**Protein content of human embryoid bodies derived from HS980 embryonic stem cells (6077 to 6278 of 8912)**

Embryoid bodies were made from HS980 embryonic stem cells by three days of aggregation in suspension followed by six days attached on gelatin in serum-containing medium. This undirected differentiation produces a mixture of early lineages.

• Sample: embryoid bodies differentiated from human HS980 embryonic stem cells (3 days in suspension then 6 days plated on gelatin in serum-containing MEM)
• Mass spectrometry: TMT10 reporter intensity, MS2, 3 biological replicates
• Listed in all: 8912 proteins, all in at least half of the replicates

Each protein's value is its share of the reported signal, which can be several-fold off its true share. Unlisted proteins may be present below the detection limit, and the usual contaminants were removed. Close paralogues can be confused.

{"symbol": "ATF1", "protein id": "P18846", "description": "Cyclic AMP-dependent transcription factor ATF-1", "amount (ppm)": 19}
{"symbol": "LMOD1", "protein id": "P29536", "description": "Leiomodin-1", "amount (ppm)": 19}
{"symbol": "NDUFAF6", "protein id": "Q330K2", "description": "NADH dehydrogenase (ubiquinone) complex I, assembly factor 6", "amount (ppm)": 19}
{"symbol": "SPIN4", "protein id": "Q56A73", "description": "Spindlin-4", "amount (ppm)": 19}
{"symbol": "BRSK2", "protein id": "Q8IWQ3", "description": "Serine/threonine-protein kinase BRSK2", "amount (ppm)": 19}
{"symbol": "DENND2B", "protein id": "P78524", "description": "DENN domain-containing protein 2B", "amount (ppm)": 19}
{"symbol": "RBM41", "protein id": "Q96IZ5", "description": "RNA-binding protein 41", "amount (ppm)": 19}
{"symbol": "MTRR", "protein id": "Q9UBK8", "description": "Methionine synthase reductase", "amount (ppm)": 19}
{"symbol": "ATP11B", "protein id": "Q9Y2G3", "description": "Phospholipid-transporting ATPase IF", "amount (ppm)": 19}
{"symbol": "RING1", "protein id": "Q06587", "description": "E3 ubiquitin-protein ligase RING1", "amount (ppm)": 19}
{"symbol": "TMEM131", "protein id": "Q92545", "description": "Transmembrane protein 131", "amount (ppm)": 19}
{"symbol": "ING4", "protein id": "Q9UNL4", "description": "Inhibitor of growth protein 4", "amount (ppm)": 19}
{"symbol": "CYB5R4", "protein id": "Q7L1T6", "description": "Cytochrome b5 reductase 4", "amount (ppm)": 19}
{"symbol": "SP100", "protein id": "P23497", "description": "Nuclear autoantigen Sp-100", "amount (ppm)": 19}
{"symbol": "KDELR1/KDELR2", "protein id": "P24390", "description": "ER lumen protein-retaining receptor 1", "amount (ppm)": 19}
{"symbol": "FLVCR1", "protein id": "Q9Y5Y0", "description": "Choline/ethanolamine transporter FLVCR1", "amount (ppm)": 19}
{"symbol": "STK33", "protein id": "Q9BYT3", "description": "Serine/threonine-protein kinase 33", "amount (ppm)": 19}
{"symbol": "ECM1", "protein id": "Q16610", "description": "Extracellular matrix protein 1", "amount (ppm)": 19}
{"symbol": "BNIP1", "protein id": "Q12981", "description": "Vesicle transport protein SEC20", "amount (ppm)": 19}
{"symbol": "NUDT16", "protein id": "Q96DE0", "description": "U8 snoRNA-decapping enzyme", "amount (ppm)": 19}
{"symbol": "COX7B", "protein id": "P24311", "description": "Cytochrome c oxidase subunit 7B, mitochondrial", "amount (ppm)": 19}
{"symbol": "AKAP10", "protein id": "O43572", "description": "A-kinase anchor protein 10, mitochondrial", "amount (ppm)": 19}
{"symbol": "LLPH", "protein id": "Q9BRT6", "description": "Protein LLP homolog", "amount (ppm)": 19}
{"symbol": "EDIL3", "protein id": "O43854", "description": "EGF-like repeat and discoidin I-like domain-containing protein 3", "amount (ppm)": 19}
{"symbol": "ATN1", "protein id": "P54259", "description": "Atrophin-1", "amount (ppm)": 19}
{"symbol": "ZNRF2", "protein id": "Q8NHG8", "description": "E3 ubiquitin-protein ligase ZNRF2", "amount (ppm)": 19}
{"symbol": "VMP1", "protein id": "Q96GC9", "description": "Vacuole membrane protein 1", "amount (ppm)": 19}
{"symbol": "OXNAD1", "protein id": "Q96HP4", "description": "Oxidoreductase NAD-binding domain-containing protein 1", "amount (ppm)": 19}
{"symbol": "NPHP3", "protein id": "Q7Z494", "description": "Nephrocystin-3", "amount (ppm)": 19}
{"symbol": "TEX264", "protein id": "Q9Y6I9", "description": "Testis-expressed protein 264", "amount (ppm)": 19}
{"symbol": "RWDD3", "protein id": "Q9Y3V2", "description": "RWD domain-containing protein 3", "amount (ppm)": 19}
{"symbol": "BCL2L1", "protein id": "Q07817", "description": "Bcl-2-like protein 1", "amount (ppm)": 19}
{"symbol": "DERPC", "protein id": "P0CG12", "description": "Decreased expression in renal and prostate cancer protein", "amount (ppm)": 19}
{"symbol": "TTC3", "protein id": "P53804", "description": "E3 ubiquitin-protein ligase TTC3", "amount (ppm)": 19}
{"symbol": "MRPS11", "protein id": "P82912", "description": "Small ribosomal subunit protein uS11m", "amount (ppm)": 19}
{"symbol": "MAST4", "protein id": "O15021", "description": "Microtubule-associated serine/threonine-protein kinase 4", "amount (ppm)": 19}
{"symbol": "TPRG1L", "protein id": "Q5T0D9", "description": "Tumor protein p63-regulated gene 1-like protein", "amount (ppm)": 19}
{"symbol": "HDAC8", "protein id": "A0A3B3ISS7", "description": "Histone deacetylase 8", "amount (ppm)": 19}
{"symbol": "FAM111B", "protein id": "Q6SJ93", "description": "Serine protease FAM111B", "amount (ppm)": 19}
{"symbol": "EPHB2", "protein id": "P29323", "description": "Ephrin type-B receptor 2", "amount (ppm)": 19}
{"symbol": "ARID4A", "protein id": "P29374", "description": "AT-rich interactive domain-containing protein 4A", "amount (ppm)": 19}
{"symbol": "HSD11B2", "protein id": "P80365", "description": "11-beta-hydroxysteroid dehydrogenase type 2", "amount (ppm)": 19}
{"symbol": "KAT14", "protein id": "Q9H8E8", "description": "Cysteine-rich protein 2-binding protein", "amount (ppm)": 19}
{"symbol": "RAB2B", "protein id": "Q8WUD1", "description": "Ras-related protein Rab-2B", "amount (ppm)": 19}
{"symbol": "DEPDC1B", "protein id": "Q8WUY9", "description": "DEP domain-containing protein 1B", "amount (ppm)": 19}
{"symbol": "YAE1", "protein id": "Q9NRH1", "description": "Protein YAE1 homolog", "amount (ppm)": 19}
{"symbol": "HTRA2", "protein id": "O43464", "description": "Serine protease HTRA2, mitochondrial", "amount (ppm)": 19}
{"symbol": "ADCY9", "protein id": "O60503", "description": "Adenylate cyclase type 9", "amount (ppm)": 18}
{"symbol": "TOR3A", "protein id": "Q9H497", "description": "Torsin-3A", "amount (ppm)": 18}
{"symbol": "OVCA2", "protein id": "Q8WZ82", "description": "Esterase OVCA2", "amount (ppm)": 18}
{"symbol": "IBTK", "protein id": "Q9P2D0", "description": "Inhibitor of Bruton tyrosine kinase", "amount (ppm)": 18}
{"symbol": "ZNF593", "protein id": "O00488", "description": "Zinc finger protein 593", "amount (ppm)": 18}
{"symbol": "TTI2", "protein id": "Q6NXR4", "description": "TELO2-interacting protein 2", "amount (ppm)": 18}
{"symbol": "ZC4H2", "protein id": "Q9NQZ6", "description": "Zinc finger C4H2 domain-containing protein", "amount (ppm)": 18}
{"symbol": "ELF2", "protein id": "Q15723", "description": "ETS-related transcription factor Elf-2", "amount (ppm)": 18}
{"symbol": "MTERF4", "protein id": "Q7Z6M4", "description": "Transcription termination factor 4, mitochondrial", "amount (ppm)": 18}
{"symbol": "EOGT", "protein id": "Q5NDL2", "description": "EGF domain-specific O-linked N-acetylglucosamine transferase", "amount (ppm)": 18}
{"symbol": "LPXN", "protein id": "O60711", "description": "Leupaxin", "amount (ppm)": 18}
{"symbol": "PEX5", "protein id": "P50542", "description": "Peroxisomal targeting signal 1 receptor", "amount (ppm)": 18}
{"symbol": "RNASEL", "protein id": "Q05823", "description": "2-5A-dependent ribonuclease", "amount (ppm)": 18}
{"symbol": "LIMCH1", "protein id": "Q9UPQ0", "description": "LIM and calponin homology domains-containing protein 1", "amount (ppm)": 18}
{"symbol": "HS2ST1", "protein id": "Q7LGA3", "description": "Heparan sulfate 2-O-sulfotransferase 1", "amount (ppm)": 18}
{"symbol": "DGUOK", "protein id": "Q16854", "description": "Deoxyguanosine kinase, mitochondrial", "amount (ppm)": 18}
{"symbol": "BLOC1S1", "protein id": "P78537", "description": "Biogenesis of lysosome-related organelles complex 1 subunit 1", "amount (ppm)": 18}
{"symbol": "KIAA0319L", "protein id": "Q8IZA0", "description": "Dyslexia-associated protein KIAA0319-like protein", "amount (ppm)": 18}
{"symbol": "VKORC1L1", "protein id": "A0A3B3ISV4", "description": "vitamin-K-epoxide reductase (warfarin-sensitive)", "amount (ppm)": 18}
{"symbol": "CUSTOS", "protein id": "Q96C57", "description": "Protein CUSTOS", "amount (ppm)": 18}
{"symbol": "SUV39H1", "protein id": "O43463", "description": "Histone-lysine N-methyltransferase SUV39H1", "amount (ppm)": 18}
{"symbol": "ETV6", "protein id": "P41212", "description": "Transcription factor ETV6", "amount (ppm)": 18}
{"symbol": "SYVN1", "protein id": "Q86TM6", "description": "E3 ubiquitin-protein ligase synoviolin", "amount (ppm)": 18}
{"symbol": "NADK2", "protein id": "Q4G0N4", "description": "NAD kinase 2, mitochondrial", "amount (ppm)": 18}
{"symbol": "SLC25A15", "protein id": "Q9Y619", "description": "Mitochondrial ornithine transporter 1", "amount (ppm)": 18}
{"symbol": "BCL9", "protein id": "O00512", "description": "B-cell CLL/lymphoma 9 protein", "amount (ppm)": 18}
{"symbol": "EHBP1L1", "protein id": "Q8N3D4", "description": "EH domain-binding protein 1-like protein 1", "amount (ppm)": 18}
{"symbol": "MAN2B2", "protein id": "Q9Y2E5", "description": "Epididymis-specific alpha-mannosidase", "amount (ppm)": 18}
{"symbol": "CCNC", "protein id": "P24863", "description": "Cyclin-C", "amount (ppm)": 18}
{"symbol": "YIPF1", "protein id": "Q9Y548", "description": "Protein YIPF1", "amount (ppm)": 18}
{"symbol": "MPP2", "protein id": "Q14168", "description": "MAGUK p55 subfamily member 2", "amount (ppm)": 18}
{"symbol": "CNTNAP1", "protein id": "P78357", "description": "Contactin-associated protein 1", "amount (ppm)": 18}
{"symbol": "PLEKHF1", "protein id": "Q96S99", "description": "Pleckstrin homology domain-containing family F member 1", "amount (ppm)": 18}
{"symbol": "RNF181", "protein id": "Q9P0P0", "description": "E3 ubiquitin-protein ligase RNF181", "amount (ppm)": 18}
{"symbol": "ATP2B3", "protein id": "Q16720", "description": "Plasma membrane calcium-transporting ATPase 3", "amount (ppm)": 18}
{"symbol": "KCNMA1", "protein id": "A0A1W2PQK5", "description": "Calcium-activated potassium channel subunit alpha-1", "amount (ppm)": 18}
{"symbol": "RPS6KB1", "protein id": "P23443", "description": "Ribosomal protein S6 kinase beta-1", "amount (ppm)": 18}
{"symbol": "FAM32A", "protein id": "Q9Y421", "description": "Protein FAM32A", "amount (ppm)": 18}
{"symbol": "NAF1", "protein id": "Q96HR8", "description": "H/ACA ribonucleoprotein complex non-core subunit NAF1", "amount (ppm)": 18}
{"symbol": "SLC35A4", "protein id": "L0R6Q1", "description": "SLC35A4 upstream open reading frame protein", "amount (ppm)": 18}
{"symbol": "PHACTR2", "protein id": "O75167", "description": "Phosphatase and actin regulator 2", "amount (ppm)": 18}
{"symbol": "SLC8A1", "protein id": "P32418", "description": "Sodium/calcium exchanger 1", "amount (ppm)": 18}
{"symbol": "C6orf89", "protein id": "Q6UWU4", "description": "Bombesin receptor-activated protein C6orf89", "amount (ppm)": 18}
{"symbol": "SOD3", "protein id": "P08294", "description": "Extracellular superoxide dismutase [Cu-Zn]", "amount (ppm)": 18}
{"symbol": "KCMF1", "protein id": "Q9P0J7", "description": "E3 ubiquitin-protein ligase KCMF1", "amount (ppm)": 18}
{"symbol": "ART5", "protein id": "Q96L15", "description": "Ecto-ADP-ribosyltransferase 5", "amount (ppm)": 18}
{"symbol": "CES1", "protein id": "P23141", "description": "Liver carboxylesterase 1", "amount (ppm)": 18}
{"symbol": "FZD7", "protein id": "O75084", "description": "Frizzled-7", "amount (ppm)": 18}
{"symbol": "LAYN", "protein id": "Q6UX15", "description": "Layilin", "amount (ppm)": 18}
{"symbol": "MRGBP", "protein id": "Q9NV56", "description": "MRG/MORF4L-binding protein", "amount (ppm)": 18}
{"symbol": "KATNB1", "protein id": "Q9BVA0", "description": "Katanin p80 WD40 repeat-containing subunit B1", "amount (ppm)": 18}
{"symbol": "DES", "protein id": "P17661", "description": "Desmin", "amount (ppm)": 18}
{"symbol": "GREM2", "protein id": "Q9H772", "description": "Gremlin-2", "amount (ppm)": 18}
{"symbol": "LPCAT4", "protein id": "Q643R3", "description": "Lysophospholipid acyltransferase LPCAT4", "amount (ppm)": 18}
{"symbol": "NEK3", "protein id": "P51956", "description": "Serine/threonine-protein kinase Nek3", "amount (ppm)": 18}
{"symbol": "CBLL1", "protein id": "Q75N03", "description": "E3 ubiquitin-protein ligase Hakai", "amount (ppm)": 18}
{"symbol": "WDR73", "protein id": "Q6P4I2", "description": "Integrator complex assembly factor WDR73", "amount (ppm)": 18}
{"symbol": "SHKBP1", "protein id": "Q8TBC3", "description": "SH3KBP1-binding protein 1", "amount (ppm)": 18}
{"symbol": "MTRES1", "protein id": "Q9P0P8", "description": "Mitochondrial transcription rescue factor 1", "amount (ppm)": 18}
{"symbol": "NXT1", "protein id": "Q9UKK6", "description": "NTF2-related export protein 1", "amount (ppm)": 18}
{"symbol": "ATP8B1", "protein id": "O43520", "description": "Phospholipid-transporting ATPase IC", "amount (ppm)": 18}
{"symbol": "PRKD1", "protein id": "Q15139", "description": "Serine/threonine-protein kinase D1", "amount (ppm)": 18}
{"symbol": "RERE", "protein id": "Q9P2R6", "description": "Arginine-glutamic acid dipeptide repeats protein", "amount (ppm)": 18}
{"symbol": "RTN2", "protein id": "O75298", "description": "Reticulon-2", "amount (ppm)": 18}
{"symbol": "SELENOW", "protein id": "P63302", "description": "Selenoprotein W", "amount (ppm)": 18}
{"symbol": "PRKAG2", "protein id": "Q9UGJ0", "description": "5'-AMP-activated protein kinase subunit gamma-2", "amount (ppm)": 18}
{"symbol": "PARP12", "protein id": "Q9H0J9", "description": "Protein mono-ADP-ribosyltransferase PARP12", "amount (ppm)": 18}
{"symbol": "SLC30A5", "protein id": "Q8TAD4", "description": "Proton-coupled zinc antiporter SLC30A5", "amount (ppm)": 18}
{"symbol": "ZNF525", "protein id": "Q8N782", "description": "Zinc finger protein 525", "amount (ppm)": 18}
{"symbol": "CREB3L2", "protein id": "Q70SY1", "description": "Cyclic AMP-responsive element-binding protein 3-like protein 2", "amount (ppm)": 18}
{"symbol": "APH1A", "protein id": "Q96BI3", "description": "Gamma-secretase subunit APH-1A", "amount (ppm)": 18}
{"symbol": "PLEKHG2", "protein id": "Q9H7P9", "description": "Pleckstrin homology domain-containing family G member 2", "amount (ppm)": 18}
{"symbol": "DROSHA", "protein id": "Q9NRR4", "description": "Ribonuclease 3", "amount (ppm)": 18}
{"symbol": "RNF169", "protein id": "Q8NCN4", "description": "E3 ubiquitin-protein ligase RNF169", "amount (ppm)": 18}
{"symbol": "COX19", "protein id": "Q49B96", "description": "Cytochrome c oxidase assembly protein COX19", "amount (ppm)": 18}
{"symbol": "TRPC4AP", "protein id": "Q8TEL6", "description": "Short transient receptor potential channel 4-associated protein", "amount (ppm)": 18}
{"symbol": "UNC119", "protein id": "Q13432", "description": "Protein unc-119 homolog A", "amount (ppm)": 18}
{"symbol": "PLXDC2", "protein id": "Q6UX71", "description": "Plexin domain-containing protein 2", "amount (ppm)": 18}
{"symbol": "MINK1", "protein id": "Q8N4C8", "description": "Misshapen-like kinase 1", "amount (ppm)": 18}
{"symbol": "C19orf25", "protein id": "Q9UFG5", "description": "UPF0449 protein C19orf25", "amount (ppm)": 18}
{"symbol": "GDE1", "protein id": "Q9NZC3", "description": "Glycerophosphodiester phosphodiesterase 1", "amount (ppm)": 18}
{"symbol": "GDPD1", "protein id": "Q8N9F7", "description": "Lysophospholipase D GDPD1", "amount (ppm)": 18}
{"symbol": "KIF3C", "protein id": "O14782", "description": "Kinesin-like protein KIF3C", "amount (ppm)": 18}
{"symbol": "FBXO21", "protein id": "O94952", "description": "F-box only protein 21", "amount (ppm)": 18}
{"symbol": "DDR1", "protein id": "Q08345", "description": "Epithelial discoidin domain-containing receptor 1", "amount (ppm)": 18}
{"symbol": "SIAE", "protein id": "Q9HAT2", "description": "Sialate O-acetylesterase", "amount (ppm)": 18}
{"symbol": "SETMAR", "protein id": "Q53H47", "description": "Histone-lysine N-methyltransferase SETMAR", "amount (ppm)": 18}
{"symbol": "SLC67A1", "protein id": "Q96BI1", "description": "Solute carrier family 67 member A1", "amount (ppm)": 18}
{"symbol": "AKT3", "protein id": "Q9Y243", "description": "RAC-gamma serine/threonine-protein kinase", "amount (ppm)": 18}
{"symbol": "BICC1", "protein id": "Q9H694", "description": "Protein bicaudal C homolog 1", "amount (ppm)": 18}
{"symbol": "ENDOU", "protein id": "P21128", "description": "Uridylate-specific endoribonuclease", "amount (ppm)": 18}
{"symbol": "CEBPG", "protein id": "P53567", "description": "CCAAT/enhancer-binding protein gamma", "amount (ppm)": 18}
{"symbol": "MAPK13", "protein id": "O15264", "description": "Mitogen-activated protein kinase 13", "amount (ppm)": 18}
{"symbol": "ZNF845", "protein id": "Q96IR2", "description": "Zinc finger protein 845", "amount (ppm)": 18}
{"symbol": "FHIP1A", "protein id": "Q05DH4", "description": "FHF complex subunit HOOK-interacting protein 1A", "amount (ppm)": 18}
{"symbol": "GMEB2", "protein id": "Q9UKD1", "description": "Glucocorticoid modulatory element-binding protein 2", "amount (ppm)": 18}
{"symbol": "ZNF787", "protein id": "Q6DD87", "description": "Zinc finger protein 787", "amount (ppm)": 18}
{"symbol": "PPRC1", "protein id": "Q5VV67", "description": "Peroxisome proliferator-activated receptor gamma coactivator-related protein 1", "amount (ppm)": 18}
{"symbol": "RMI2", "protein id": "Q96E14", "description": "RecQ-mediated genome instability protein 2", "amount (ppm)": 18}
{"symbol": "ARL5A", "protein id": "Q9Y689", "description": "ADP-ribosylation factor-like protein 5A", "amount (ppm)": 18}
{"symbol": "GPN1", "protein id": "Q9HCN4", "description": "GPN-loop GTPase 1", "amount (ppm)": 18}
{"symbol": "PEX13", "protein id": "Q92968", "description": "Peroxisomal membrane protein PEX13", "amount (ppm)": 18}
{"symbol": "EBP", "protein id": "Q15125", "description": "3-beta-hydroxysteroid-Delta(8),Delta(7)-isomerase", "amount (ppm)": 18}
{"symbol": "TRAPPC1", "protein id": "Q9Y5R8", "description": "Trafficking protein particle complex subunit 1", "amount (ppm)": 18}
{"symbol": "SHQ1", "protein id": "Q6PI26", "description": "Protein SHQ1 homolog", "amount (ppm)": 18}
{"symbol": "GPNMB", "protein id": "Q14956", "description": "Transmembrane glycoprotein NMB", "amount (ppm)": 18}
{"symbol": "ALDH5A1", "protein id": "P51649", "description": "Succinate-semialdehyde dehydrogenase, mitochondrial", "amount (ppm)": 18}
{"symbol": "MZT2B", "protein id": "Q6NZ67", "description": "Mitotic-spindle organizing protein 2B", "amount (ppm)": 18}
{"symbol": "FGFR2", "protein id": "P21802", "description": "Fibroblast growth factor receptor 2", "amount (ppm)": 18}
{"symbol": "TMEM9B", "protein id": "Q9NQ34", "description": "Transmembrane protein 9B", "amount (ppm)": 18}
{"symbol": "PSMB10", "protein id": "P40306", "description": "Proteasome subunit beta type-10", "amount (ppm)": 17}
{"symbol": "CROT", "protein id": "Q9UKG9", "description": "Peroxisomal carnitine O-octanoyltransferase", "amount (ppm)": 17}
{"symbol": "NAA38", "protein id": "Q9BRA0", "description": "N-alpha-acetyltransferase 38, NatC auxiliary subunit", "amount (ppm)": 17}
{"symbol": "CCDC138", "protein id": "Q96M89", "description": "Coiled-coil domain-containing protein 138", "amount (ppm)": 17}
{"symbol": "RAD54B", "protein id": "Q9Y620", "description": "DNA repair and recombination protein RAD54B", "amount (ppm)": 17}
{"symbol": "LCMT2", "protein id": "O60294", "description": "tRNA wybutosine-synthesizing protein 4", "amount (ppm)": 17}
{"symbol": "TNIP1", "protein id": "Q15025", "description": "TNFAIP3-interacting protein 1", "amount (ppm)": 17}
{"symbol": "TRADD", "protein id": "Q15628", "description": "Tumor necrosis factor receptor type 1-associated DEATH domain protein", "amount (ppm)": 17}
{"symbol": "SELENOT", "protein id": "P62341", "description": "Thioredoxin reductase-like selenoprotein T", "amount (ppm)": 17}
{"symbol": "EDEM3", "protein id": "Q9BZQ6", "description": "ER degradation-enhancing alpha-mannosidase-like protein 3", "amount (ppm)": 17}
{"symbol": "GPN2", "protein id": "Q9H9Y4", "description": "GPN-loop GTPase 2", "amount (ppm)": 17}
{"symbol": "WDR13", "protein id": "Q9H1Z4", "description": "WD repeat-containing protein 13", "amount (ppm)": 17}
{"symbol": "CRELD1", "protein id": "Q96HD1", "description": "Protein disulfide isomerase CRELD1", "amount (ppm)": 17}
{"symbol": "FCHSD1", "protein id": "Q86WN1", "description": "F-BAR and double SH3 domains protein 1", "amount (ppm)": 17}
{"symbol": "BNC2", "protein id": "Q6ZN30", "description": "Zinc finger protein basonuclin-2", "amount (ppm)": 17}
{"symbol": "ZFAND1", "protein id": "Q8TCF1", "description": "AN1-type zinc finger protein 1", "amount (ppm)": 17}
{"symbol": "TMEM65", "protein id": "Q6PI78", "description": "Transmembrane protein 65", "amount (ppm)": 17}
{"symbol": "MOSPD1", "protein id": "Q9UJG1", "description": "Motile sperm domain-containing protein 1", "amount (ppm)": 17}
{"symbol": "IFITM3", "protein id": "Q01628", "description": "Interferon-induced transmembrane protein 3", "amount (ppm)": 17}
{"symbol": "PTPMT1", "protein id": "Q8WUK0", "description": "Phosphatidylglycerophosphatase and protein-tyrosine phosphatase 1", "amount (ppm)": 17}
{"symbol": "CAND2", "protein id": "O75155", "description": "Cullin-associated NEDD8-dissociated protein 2", "amount (ppm)": 17}
{"symbol": "STXBP5", "protein id": "Q5T5C0", "description": "Syntaxin-binding protein 5", "amount (ppm)": 17}
{"symbol": "FUCA1", "protein id": "P04066", "description": "Tissue alpha-L-fucosidase", "amount (ppm)": 17}
{"symbol": "UXS1", "protein id": "Q8NBZ7", "description": "UDP-glucuronic acid decarboxylase 1", "amount (ppm)": 17}
{"symbol": "ZC3H6", "protein id": "P61129", "description": "Zinc finger CCCH domain-containing protein 6", "amount (ppm)": 17}
{"symbol": "AMMECR1", "protein id": "Q9Y4X0", "description": "Nuclear protein AMMECR1", "amount (ppm)": 17}
{"symbol": "CCDC82", "protein id": "Q8N4S0", "description": "Coiled-coil domain-containing protein 82", "amount (ppm)": 17}
{"symbol": "GABRP", "protein id": "O00591", "description": "Gamma-aminobutyric acid receptor subunit pi", "amount (ppm)": 17}
{"symbol": "CHD9", "protein id": "Q3L8U1", "description": "Chromodomain-helicase-DNA-binding protein 9", "amount (ppm)": 17}
{"symbol": "SYT1", "protein id": "P21579", "description": "Synaptotagmin-1", "amount (ppm)": 17}
{"symbol": "PXYLP1", "protein id": "Q8TE99", "description": "2-phosphoxylose phosphatase 1", "amount (ppm)": 17}
{"symbol": "LENG1", "protein id": "Q96BZ8", "description": "Leukocyte receptor cluster member 1", "amount (ppm)": 17}
{"symbol": "ZNF219", "protein id": "Q9P2Y4", "description": "Zinc finger protein 219", "amount (ppm)": 17}
{"symbol": "IGSF1", "protein id": "Q8N6C5", "description": "Immunoglobulin superfamily member 1", "amount (ppm)": 17}
{"symbol": "SGF29", "protein id": "Q96ES7", "description": "SAGA-associated factor 29", "amount (ppm)": 17}
{"symbol": "MAB21L1", "protein id": "Q13394", "description": "Putative nucleotidyltransferase MAB21L1", "amount (ppm)": 17}
{"symbol": "STEAP3", "protein id": "Q658P3", "description": "Metalloreductase STEAP3", "amount (ppm)": 17}
{"symbol": "BRPF3", "protein id": "Q9ULD4", "description": "Bromodomain and PHD finger-containing protein 3", "amount (ppm)": 17}
{"symbol": "EEF1AKMT2", "protein id": "Q5JPI9", "description": "EEF1A lysine methyltransferase 2", "amount (ppm)": 17}
{"symbol": "FZD8", "protein id": "Q9H461", "description": "Frizzled-8", "amount (ppm)": 17}
{"symbol": "SV2A", "protein id": "Q7L0J3", "description": "Synaptic vesicle glycoprotein 2A", "amount (ppm)": 17}
{"symbol": "RXRB", "protein id": "P28702", "description": "Retinoic acid receptor RXR-beta", "amount (ppm)": 17}
{"symbol": "FBXL12", "protein id": "Q9NXK8", "description": "F-box/LRR-repeat protein 12", "amount (ppm)": 17}
{"symbol": "CTU1", "protein id": "Q7Z7A3", "description": "Cytoplasmic tRNA 2-thiolation protein 1", "amount (ppm)": 17}
{"symbol": "LAMC2", "protein id": "Q13753", "description": "Laminin subunit gamma-2", "amount (ppm)": 17}